Guanine nucleotide-binding protein G(I)/G(S)/G(T) subunit beta-1 (GNB1) in Bos taurus [P62871]

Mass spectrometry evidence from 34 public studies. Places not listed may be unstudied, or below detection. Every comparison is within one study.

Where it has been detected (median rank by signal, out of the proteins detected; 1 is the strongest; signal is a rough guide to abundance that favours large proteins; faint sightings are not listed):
- milk somatic cells: #85 of 1500 (1 study)
- arcuate nucleus: #150 of 4300 (1 study)
- cerebral cortex: #140 of 1200 (1 study)
- corpus luteum: #230 of 1700 (1 study)
- sour cream (microbial community with Bos taurus): #120 of 400 (1 study)
- myoblasts: #440 of 4800 (1 study)
- vitreous humor: #260 of 1200 (1 study)
- MDBK cells: #440 of 3100 (1 study)
- testis: #550 of 4400 (1 study)
- embryo: #350 of 1700 (1 study)
- MDBK cells (Bos taurus with Caprine alphaherpesvirus 1): #490 of 3100 (1 study)
- submandibular gland: #550 of 3100 (1 study)
- blastocyst: #490 of 2200 (2 studies, 380 to 600)
- milk (Bos mutus with Bos taurus): #220 of 410 (1 study)
- milk: #230 of 400 (3 studies, 75 to 260)
- liver: #320 of 720 (1 study)
- 8-12 cell embryo: #480 of 1600 (1 study)
- 4-6 cell embryo: #520 of 1600 (1 study)
- cumulus cells: #610 of 2100 (1 study)
- yogurt (microbial community with Bos taurus): #330 of 580 (1 study)
- anterior pituitary: #860 of 3800 (1 study)
- cottage cheese (microbial community with Bos taurus): #400 of 700 (1 study)
- oocytes: #450 of 840 (1 study)
- granulosa cells: #1100 of 4100 (1 study)
- endometrial epithelial cells: #880 of 1700 (1 study)
- Brie cheese (microbial community with Bos taurus): #820 of 1400 (1 study)
- rumen epithelium: #1300 of 3000 (1 study)
- kidney: #2500 of 5200 (1 study)

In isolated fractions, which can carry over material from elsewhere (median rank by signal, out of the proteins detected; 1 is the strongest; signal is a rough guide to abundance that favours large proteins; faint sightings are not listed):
- rod outer segments, membranes: #7 of 2900 (1 study)
- retinal rod outer segment discs, membranes: #6 of 380 (1 study)
- retinal rod outer segment discs, soluble fraction: #4 of 140 (1 study)
- seminal plasma, extracellular vesicles: #49 of 1800 (1 study)
- uterine fluid, extracellular vesicles: #69 of 1600 (2 studies, 34 to 100)
- ovarian cortex, decellularized extracellular matrix: #130 of 1900 (1 study)
- vitreous humor, extracellular vesicles: #110 of 970 (1 study)
- heart, mitochondria: #220 of 3500 (1 study)
- blood serum, filter-retained particles: #120 of 1100 (1 study)
- ovarian medulla, decellularized extracellular matrix: #180 of 2200 (1 study)
- milk, extracellular vesicles: #91 of 490 (1 study)
- oviduct, decellularized extracellular matrix: #210 of 2500 (1 study)
- endometrium, decellularized extracellular matrix: #200 of 1900 (1 study)
- infant formula, extracellular vesicles: #140 of 480 (1 study)
- lens cortex, insoluble fraction: #230 of 1200 (1 study)

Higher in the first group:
- pregnancy month >7 vs month 1-2 [corpus luteum of German Fleckvieh dairy cows]: 1.5x (n=8)
- conventional differentiation medium vs undifferentiated myoblasts in myoblast medium [primary bovine myoblast lines derived from skeletal muscle and expanded in culture]: 1.5x (n=2)

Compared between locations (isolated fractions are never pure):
- outer cortex region 2 vs inner cortex [insoluble fraction of lens cortex fiber cells from bovine lenses]: 2.8x higher (n=4)